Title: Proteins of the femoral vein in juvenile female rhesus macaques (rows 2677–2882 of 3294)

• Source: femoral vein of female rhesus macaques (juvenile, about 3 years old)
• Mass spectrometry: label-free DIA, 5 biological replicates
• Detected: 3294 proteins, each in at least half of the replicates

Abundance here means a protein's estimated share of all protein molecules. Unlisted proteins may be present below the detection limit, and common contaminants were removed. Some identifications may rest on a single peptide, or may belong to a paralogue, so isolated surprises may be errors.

2677. Unconventional myosin-VI (MYO6) — 2.4 ppm, detected in 3 of 5
2678. Tenascin (TNC) — 2.4 ppm
2679. A0A1D5QV23 — 2.4 ppm, detected in 4 of 5
2680. Carboxypeptidase A3 (CPA3) — 2.4 ppm, detected in 4 of 5
2681. EKC/KEOPS complex subunit TPRKB (TPRKB) — 2.4 ppm, detected in 4 of 5
2682. Immunoglobulin domain-containing protein (GP6) — 2.4 ppm, detected in 3 of 5
2683. Filamin A interacting protein 1 (FILIP1) — 2.4 ppm
2684. DnaJ heat shock protein family (Hsp40) member B5 (DNAJB5) — 2.4 ppm, detected in 3 of 5
2685. F7HKB4 — 2.4 ppm
2686. glutathione transferase (GSTA4) — 2.4 ppm, detected in 3 of 5
2687. Interleukin-1 receptor accessory protein (IL1RAP) — 2.3 ppm
2688. F7HE92 — 2.3 ppm, detected in 4 of 5
2689. Angiotensin-converting enzyme (ACE) — 2.3 ppm
2690. Carbonic anhydrase (CA13) — 2.3 ppm, detected in 4 of 5
2691. Hydroxysteroid dehydrogenase-like protein 2 (HSDL2) — 2.3 ppm
2692. Exophilin 5 (EXPH5) — 2.3 ppm
2693. Nucleoporin 43 (NUP43) — 2.3 ppm
2694. Tetratricopeptide repeat protein 1 (TTC1) — 2.3 ppm
2695. A0A1D5QR02 — 2.3 ppm, detected in 3 of 5
2696. Rab5 GDP/GTP exchange factor (RABGEF1) — 2.3 ppm
2697. DCN1-like protein (DCUN1D1) — 2.3 ppm
2698. Transforming acidic coiled-coil containing protein 2 (TACC2) — 2.3 ppm
2699. Immunoglobulin kappa variable 4-1 (F7HU19) — 2.3 ppm, detected in 4 of 5
2700. cyclin-dependent kinase (CDK6) — 2.3 ppm, detected in 4 of 5
2701. F6VRH8 — 2.3 ppm, detected in 4 of 5
2702. (E3-independent) E2 ubiquitin-conjugating enzyme (UBE2O) — 2.3 ppm, detected in 4 of 5
2703. Ubiquitin carboxyl-terminal hydrolase (USP15) — 2.3 ppm
2704. Perilipin (PLIN1) — 2.3 ppm, detected in 3 of 5
2705. COMM domain containing 2 (COMMD2) — 2.3 ppm
2706. A0A1D5QFL2 — 2.3 ppm
2707. Guanylate kinase (GUK1) — 2.3 ppm, detected in 4 of 5
2708. A0A1D5Q602 — 2.3 ppm, detected in 3 of 5
2709. Leucine--tRNA ligase, cytoplasmic (LARS1) — 2.3 ppm
2710. protein-tyrosine-phosphatase (PTP4A1) — 2.3 ppm
2711. MAP7 domain containing 1 (MAP7D1) — 2.3 ppm, detected in 4 of 5
2712. A0A1D5QQV1 — 2.3 ppm, detected in 3 of 5
2713. Thyroid hormone receptor associated protein 3 (THRAP3) — 2.3 ppm
2714. MTSS I-BAR domain containing 2 (MTSS2) — 2.3 ppm, detected in 4 of 5
2715. Ribose-phosphate pyrophosphokinase 2 (PRPS2) — 2.3 ppm, detected in 4 of 5
2716. Protein S100-A13 (S100A13) — 2.3 ppm, detected in 4 of 5
2717. F7DY68 — 2.3 ppm, detected in 3 of 5
2718. Pleckstrin homology domain-containing family F member 2 (PLEKHF2) — 2.3 ppm, detected in 3 of 5
2719. Adenylate cyclase type 5 (ADCY5) — 2.3 ppm, detected in 3 of 5
2720. DNA topoisomerase 2 (TOP2B) — 2.3 ppm
2721. Signal recognition particle subunit SRP68 (SRP68) — 2.3 ppm
2722. NIPSNAP domain-containing protein (EGK_02919) — 2.3 ppm, detected in 4 of 5
2723. Disco-interacting protein 2 homolog C (DIP2C) — 2.3 ppm, detected in 4 of 5
2724. NADH dehydrogenase [ubiquinone] 1 beta subcomplex subunit 7 (NDUFB7) — 2.3 ppm
2725. LRRN4 C-terminal like (LRRN4CL) — 2.2 ppm
2726. Ras-related protein Rab-34 (RAB34) — 2.2 ppm, detected in 4 of 5
2727. Ubiquitin protein ligase E3 component n-recognin 4 (UBR4) — 2.2 ppm
2728. Cohesin subunit SA (EGK_20902) — 2.2 ppm
2729. non-specific serine/threonine protein kinase (STK38) — 2.2 ppm
2730. protein-ribulosamine 3-kinase (FN3K) — 2.2 ppm
2731. General transcription factor II-I (EGK_13616) — 2.2 ppm
2732. 26S proteasome non-ATPase regulatory subunit 3 (PSMD3) — 2.2 ppm
2733. Clathrin interactor 1 (CLINT1) — 2.2 ppm
2734. Myotubularin (MTM1) — 2.2 ppm, detected in 4 of 5
2735. Periplakin (PPL) — 2.2 ppm, detected in 4 of 5
2736. Receptor-type tyrosine-protein phosphatase C (PTPRC) — 2.2 ppm
2737. Thioredoxin domain-containing protein 12 (F7FG46) — 2.2 ppm, detected in 4 of 5
2738. A0A1D5RGM3 — 2.2 ppm
2739. Coagulation factor VII (F7) — 2.2 ppm, detected in 4 of 5
2740. non-specific serine/threonine protein kinase (WNK1) — 2.2 ppm
2741. Aldo-keto reductase family 1 member C3 (EGK_19417) — 2.2 ppm
2742. SH3 domain-containing kinase-binding protein 1 (SH3KBP1) — 2.2 ppm
2743. 26S proteasome non-ATPase regulatory subunit 7 (PSMD7) — 2.2 ppm
2744. Procollagen C-endopeptidase enhancer 2 (PCOLCE2) — 2.2 ppm, detected in 3 of 5
2745. Phosphopantothenate--cysteine ligase (EGK_00637) — 2.2 ppm
2746. Unconventional myosin-XVIIIa (MYO18A) — 2.2 ppm
2747. V-type proton ATPase subunit C (ATP6V1C1) — 2.2 ppm
2748. DnaJ heat shock protein family (Hsp40) member C13 (DNAJC13) — 2.2 ppm
2749. FACT complex subunit (SUPT16H) — 2.2 ppm, detected in 4 of 5
2750. Ig-like domain-containing protein (H9H4U1) — 2.2 ppm, detected in 3 of 5
2751. Serine palmitoyltransferase 1 (SPTLC1) — 2.2 ppm, detected in 4 of 5
2752. A0A1D5QDY6 — 2.2 ppm
2753. Regulator of cell cycle (RGCC) — 2.2 ppm, detected in 3 of 5
2754. Exportin-7 (XPO7) — 2.2 ppm
2755. A0A1D5RHG2 — 2.2 ppm
2756. A0A1D5R143 — 2.2 ppm
2757. Dolichyl-diphosphooligosaccharide-protein glycosyltransferase subunit TMEM258 (TMEM258) — 2.2 ppm, detected in 4 of 5
2758. Serine/threonine-protein kinase MRCK beta (CDC42BPB) — 2.2 ppm
2759. CAP-Gly domain containing linker protein 2 (CLIP2) — 2.2 ppm, detected in 4 of 5
2760. Dedicator of cytokinesis 1 (DOCK1) — 2.2 ppm
2761. FRY microtubule binding protein (FRY) — 2.2 ppm
2762. LDL receptor related protein associated protein 1 (LRPAP1) — 2.2 ppm, detected in 4 of 5
2763. FAM21/CAPZIP domain-containing protein (LOC719082) — 2.2 ppm, detected in 4 of 5
2764. Platelet receptor Gi24 (VSIR) — 2.1 ppm, detected in 3 of 5
2765. E3 ubiquitin/ISG15 ligase TRIM25 (TRIM25) — 2.1 ppm
2766. VPS35 endosomal protein-sorting factor-like (VPS35L) — 2.1 ppm
2767. Myelin expression factor 2 (MYEF2) — 2.1 ppm, detected in 3 of 5
2768. A0A1D5R6F9 — 2.1 ppm, detected in 3 of 5
2769. Structural maintenance of chromosomes protein (SMC1A) — 2.1 ppm
2770. Transmembrane protein 33 (TMEM33) — 2.1 ppm, detected in 4 of 5
2771. U1 small nuclear ribonucleoprotein A (SNRPA) — 2.1 ppm
2772. F6U8Z4 — 2.1 ppm
2773. V-type proton ATPase subunit a (ATP6V0A1) — 2.1 ppm, detected in 4 of 5
2774. Splicing factor 3B subunit 6 (SF3B6) — 2.1 ppm, detected in 3 of 5
2775. F7GJF0 — 2.1 ppm
2776. SLAIN motif family member 2 (SLAIN2) — 2.1 ppm, detected in 4 of 5
2777. Enoyl-[acyl-carrier-protein] reductase, mitochondrial (MECR) — 2.1 ppm, detected in 3 of 5
2778. MHC class II antigen (Mamu-DRA1) — 2.1 ppm, detected in 4 of 5
2779. Ig-like domain-containing protein (EGK_21326) — 2.1 ppm, detected in 3 of 5
2780. Synapsin II (SYN2) — 2.1 ppm, detected in 3 of 5
2781. KH domain-containing RNA-binding protein QKI (QKI) — 2.1 ppm, detected in 4 of 5
2782. Signal transducer and activator of transcription (EGK_08731) — 2.1 ppm
2783. Protein deacetylase HDAC6 (HDAC6) — 2.1 ppm, detected in 4 of 5
2784. NUBP iron-sulfur cluster assembly factor 2, cytosolic (NUBP2) — 2.1 ppm, detected in 4 of 5
2785. Regulator of G protein signaling 10 (RGS10) — 2.1 ppm, detected in 4 of 5
2786. A0A1D5RAY5 — 2.1 ppm
2787. Guanylate cyclase soluble subunit alpha-2 (EGK_06850) — 2.1 ppm, detected in 3 of 5
2788. F6WAP6 — 2.1 ppm, detected in 3 of 5
2789. Small glutamine-rich tetratricopeptide repeat-containing protein beta (SGTB) — 2.1 ppm, detected in 4 of 5
2790. Di-N-acetylchitobiase (CTBS) — 2.1 ppm, detected in 4 of 5
2791. SWI/SNF related, matrix associated, actin dependent regulator of chromatin subfamily c member 2 (SMARCC2) — 2.1 ppm
2792. A0A1D5Q950 — 2.1 ppm
2793. Death-associated protein 1 (DAP) — 2.1 ppm, detected in 4 of 5
2794. Uncharacterized protein (LOC714226) — 2.1 ppm, detected in 4 of 5
2795. A0A1D5Q851 — 2.1 ppm
2796. Family with sequence similarity 98 member B (FAM98B) — 2 ppm, detected in 3 of 5
2797. Intersectin 2 (ITSN2) — 2 ppm
2798. A0A1D5Q7E8 — 2 ppm
2799. Very-long-chain enoyl-CoA reductase (TECR) — 2 ppm
2800. Carboxypeptidase (CTSA) — 2 ppm
2801. Cytokine-like nuclear factor N-PAC (GLYR1) — 2 ppm, detected in 3 of 5
2802. Protein pelota homolog (PELO) — 2 ppm
2803. vitamin-K-epoxide reductase (warfarin-sensitive) (VKORC1L1) — 2 ppm
2804. Bifunctional 3'-phosphoadenosine 5'-phosphosulfate synthase 1 (PAPSS1) — 2 ppm, detected in 3 of 5
2805. Galectin (LGALS8) — 2 ppm, detected in 4 of 5
2806. NAD-dependent protein deacylase sirtuin-5, mitochondrial (SIRT5) — 2 ppm, detected in 3 of 5
2807. Rho GTPase-activating protein 17 (ARHGAP17) — 2 ppm
2808. Anti-quaternary epitope monoclonal antibody heavy chain (F1D886) — 2 ppm, detected in 3 of 5
2809. F7GQ51 — 2 ppm, detected in 3 of 5
2810. A0A1D5QCF9 — 2 ppm, detected in 4 of 5
2811. HCLS1-binding protein 3 (HS1BP3) — 2 ppm, detected in 3 of 5
2812. Synaptosomal-associated protein 29 (SNAP29) — 2 ppm
2813. Syndecan binding protein (SDCBP) — 2 ppm
2814. GTPase IMAP family member 8 (GIMAP8) — 2 ppm, detected in 3 of 5
2815. Alcohol dehydrogenase 1B (class I), beta polypeptide (LOC711061) — 2 ppm, detected in 4 of 5
2816. N-acetyltaurine hydrolase (PTER) — 2 ppm
2817. Plasminogen receptor with a C-terminal lysine (PLGRKT) — 2 ppm, detected in 3 of 5
2818. A0A1D5QIP5 — 2 ppm, detected in 4 of 5
2819. SH3 domain-containing protein 19 (SH3D19) — 2 ppm, detected in 3 of 5
2820. 5'-AMP-activated protein kinase subunit gamma-1 (PRKAG1) — 2 ppm
2821. A0A1D5R698 — 1.9 ppm
2822. Receptor-type tyrosine-protein phosphatase alpha (PTPRA) — 1.9 ppm
2823. ASPSCR1 tether for SLC2A4, UBX domain containing (ASPSCR1) — 1.9 ppm
2824. Protein phosphatase 1 regulatory subunit 9B (PPP1R9B) — 1.9 ppm
2825. Ubiquinone biosynthesis protein (EGK_12823) — 1.9 ppm
2826. TAR DNA-binding protein 43 (TARDBP) — 1.9 ppm, detected in 3 of 5
2827. Delta-1-pyrroline-5-carboxylate synthase (ALDH18A1) — 1.9 ppm, detected in 4 of 5
2828. Rho guanine nucleotide exchange factor 7 (ARHGEF7) — 1.9 ppm
2829. Carboxylic ester hydrolase (CES1) — 1.9 ppm, detected in 3 of 5
2830. Isochorismatase domain containing 2 (F7DWN8) — 1.9 ppm, detected in 3 of 5
2831. Calcyphosin (CAPS) — 1.9 ppm, detected in 3 of 5
2832. RAB3 GTPase activating non-catalytic protein subunit 2 (RAB3GAP2) — 1.9 ppm
2833. Ubiquinone biosynthesis monooxygenase COQ6, mitochondrial (COQ6) — 1.9 ppm
2834. Nucleobindin-1 (NUCB1) — 1.9 ppm
2835. E3 ubiquitin-protein ligase HACE1 (HACE1) — 1.9 ppm
2836. A0A1D5QG32 — 1.9 ppm
2837. Mitochondrial import receptor subunit TOM20 homolog (TOMM20) — 1.9 ppm, detected in 3 of 5
2838. A0A1D5Q3R0 — 1.9 ppm, detected in 3 of 5
2839. Cyclin-dependent kinase-like 3 (CDKL3) — 1.9 ppm
2840. Coiled-coil domain-containing protein 25 (CCDC25) — 1.9 ppm, detected in 3 of 5
2841. A0A1D5R5H5 — 1.9 ppm, detected in 3 of 5
2842. F7DQQ2 — 1.9 ppm, detected in 4 of 5
2843. VPS37C subunit of ESCRT-I (VPS37C) — 1.9 ppm, detected in 4 of 5
2844. Mitochondrial peptide methionine sulfoxide reductase (EGK_18699) — 1.9 ppm
2845. Transcobalamin-2 (TCN2) — 1.9 ppm
2846. Phosphoenolpyruvate carboxykinase [GTP], mitochondrial (PCK2) — 1.9 ppm, detected in 4 of 5
2847. aldehyde oxidase (AOX1) — 1.9 ppm, detected in 4 of 5
2848. Pleckstrin homology-like domain family B member 1 (PHLDB1) — 1.9 ppm
2849. BCL2 associated transcription factor 1 (BCLAF1) — 1.9 ppm, detected in 4 of 5
2850. DNA sliding clamp PCNA (PCNA) — 1.9 ppm, detected in 3 of 5
2851. A0A1D5QDF4 — 1.9 ppm, detected in 4 of 5
2852. Thrombospondin-2 (EGK_15524) — 1.9 ppm, detected in 4 of 5
2853. A0A1D5RL41 — 1.9 ppm
2854. 2-aminoethanethiol dioxygenase (ADO) — 1.9 ppm, detected in 4 of 5
2855. NADH-ubiquinone oxidoreductase chain 6 (ND6) — 1.9 ppm, detected in 3 of 5
2856. F7H6N9 — 1.9 ppm, detected in 4 of 5
2857. Mannosyl-oligosaccharide glucosidase (EGK_05469) — 1.9 ppm
2858. Actin-like protein 6A (ACTL6A) — 1.9 ppm, detected in 4 of 5
2859. Eukaryotic translation initiation factor 5B (EIF5B) — 1.9 ppm
2860. ADP-ribosylation factor-like protein 15 (ARL15) — 1.9 ppm, detected in 3 of 5
2861. Stonin-2 (STON2) — 1.9 ppm, detected in 4 of 5
2862. YTH domain-containing family protein (YTHDF3) — 1.9 ppm
2863. A0A1D5QB34 — 1.9 ppm
2864. Vacuolar protein sorting 13 homolog A (VPS13A) — 1.9 ppm
2865. Alpha-mannosidase (WDR83OS) — 1.9 ppm, detected in 4 of 5
2866. A0A1D5QWA3 — 1.9 ppm
2867. Plexin-B1 (PLXNB1) — 1.8 ppm, detected in 4 of 5
2868. Selenide, water dikinase 1 (SEPHS1) — 1.8 ppm
2869. F6UMF9 — 1.8 ppm, detected in 3 of 5
2870. Ras-related protein Rap-2 (RAP2A) — 1.8 ppm, detected in 4 of 5
2871. CD226 antigen (EGK_09764) — 1.8 ppm, detected in 3 of 5
2872. A0A1D5QB24 — 1.8 ppm
2873. Transcription factor BTF3 (BTF3L4) — 1.8 ppm, detected in 4 of 5
2874. 1-phosphatidylinositol 4,5-bisphosphate phosphodiesterase (PLCB4) — 1.8 ppm
2875. Hyccin PI4KA lipid kinase complex subunit 1 (HYCC1) — 1.8 ppm, detected in 4 of 5
2876. Polyribonucleotide nucleotidyltransferase 1, mitochondrial (PNPT1) — 1.8 ppm
2877. A0A1D5RGN3 — 1.8 ppm, detected in 4 of 5
2878. Ragulator complex protein LAMTOR1 (LAMTOR1) — 1.8 ppm
2879. Protein phosphatase 1B (PPM1B) — 1.8 ppm
2880. GTP-binding protein (GEM) — 1.8 ppm, detected in 4 of 5
2881. Immunglobulin light chain variable region (A0A0H4LFP5) — 1.8 ppm, detected in 4 of 5
2882. F6ZV06 — 1.8 ppm